**Homo sapiens MAPK15, Mitogen-activated protein kinase 15**

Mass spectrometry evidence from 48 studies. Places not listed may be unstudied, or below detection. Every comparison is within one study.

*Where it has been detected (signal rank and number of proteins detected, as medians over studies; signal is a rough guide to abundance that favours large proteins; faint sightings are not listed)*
white matter [#290 of 2500 (2 studies, 250 to 340)]
lymphoma cell lines [#740 of 9100 (1 study)]
H441 cells [#830 of 7700 (2 studies, 810 to 850)]
glomeruli [#340 of 790 (1 study)]
iPSC-derived astrocytes [#1300 of 6800 (2 studies, 590 to 2000)]
foreskin fibroblasts [#880 of 3000 (1 study)]
cerebral cortex [#1300 of 6100 (2 studies, 500 to 2000)]
HFF-1 cells [#1300 of 6000 (2 studies, 790 to 1900)]
ascending colon [#830 of 2300 (1 study)]
low-density neutrophils [#1100 of 3100 (1 study)]
colon organoids [#980 of 2200 (1 study)]
hematopoietic stem cells [#1300 of 3500 (1 study)]
iPSC-derived neurons [#1900 of 7600 (2 studies, 1100 to 2800)]
sperm [#1900 of 6800 (2 studies, 1400 to 2400)]
iPSC-derived dopaminergic neurons [#2500 of 8800 (1 study)]
skin organoid epidermis [#2300 of 7100 (1 study)]
monocytes [#1500 of 2800 (1 study)]
SW480 cells [#2700 of 8800 (2 studies, 1900 to 3400)]
testis [#1300 of 2000 (1 study)]
umbilical cord blood [#1400 of 2200 (1 study)]
JeKo-1 cells [#2300 of 5500 (1 study)]
monocytes (Homo sapiens with Zika virus) [#1700 of 2800 (1 study)]
LS1034 cells [#2800 of 7900 (1 study)]
nasal epithelium ALI culture [#2200 of 4300 (1 study)]
BT-474 cells [#3000 of 8000 (2 studies, 1000 to 5000)]
chronic lymphocytic leukemia cells [#2000 of 3000 (1 study)]
nasal epithelium ALI culture (Homo sapiens with Severe acute respiratory syndrome coronavirus 2) [#2500 of 4300 (1 study)]
SH-SY5Y cells [#3500 of 6500 (3 studies, 500 to 6400)]
HT-29 cells [#4400 of 9400 (2 studies, 2500 to 6300)]
keratinocytes [#3000 of 4300 (1 study)]
induced pluripotent stem cells [#4000 of 7700 (1 study)]
SUM159PT cells [#4000 of 7200 (1 study)]
NT2-D1 cells [#3400 of 4800 (1 study)]
enteroids [#3900 of 6300 (1 study)]
cerebral organoids [#4800 of 7800 (1 study)]

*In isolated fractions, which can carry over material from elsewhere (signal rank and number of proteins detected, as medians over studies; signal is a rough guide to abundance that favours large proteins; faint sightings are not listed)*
LS1034 cells, culture medium [#1600 of 5700 (1 study)]

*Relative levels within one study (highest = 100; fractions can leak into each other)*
HCC38 cells 100, HCC1419 cells 94, HCC1143 cells 84, MCF7 cells 64, down to SUM149PT cells 58
TALL-104 cells 100, SEM cells 94, COG-LL-394h cells 75, CCRF-HSB-2 cells 67, down to RPMI-8402 cells 36
foreskin fibroblasts 100

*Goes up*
alpha variant SARS-CoV-2 (3 days) vs not infected [human Calu-3 lung adenocarcinoma cells]: 1.6× (n=3)
ancestral SARS-CoV-2 (7 days) vs not infected [human Calu-3 lung adenocarcinoma cells]: 2× (n=3)
5 µM clomiphene citrate (24 h) vs untreated [secretome of human fallopian tube secretory epithelial cells expanded in culture from tubal tissue]: 2.2× (n=3)

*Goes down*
day 7 of differentiation vs day 0 iPSCs [human Ff-I01 iPSCs differentiated into hepatocyte-like cells in 2D culture]: 1.5× (n=3)
Sertoli cell only syndrome vs obstructive azoospermia with normal spermatogenesis [formalin-fixed paraffin-embedded testis biopsies from men with azoospermia]: 1.6× (n=9)
reconditioning with whole blood vs decellularized [tissue-engineered human veins]: 1.8× (n=15)

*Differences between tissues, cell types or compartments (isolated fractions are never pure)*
embryonal carcinoma cells vs foreskin fibroblasts [Homo sapiens]: quantified only in Fibroblasts (n=3)
nucleus vs cytosol, resting cells [Homo sapiens CD4+ T cells]: 4.6× lower (n=3)
membrane/organelle fraction vs cytosol, resting cells [Homo sapiens CD4+ T cells]: 2.9× lower (n=3)
embryonic stem cells vs foreskin fibroblasts [Homo sapiens]: quantified only in Fibroblasts (n=3)
FOXJ1-positive vs FOXJ1-negative epithelium [laser-microdissected epithelial cells from human fallopian tube lesions and high-grade serous carcinoma]: 2.2× higher (n=25)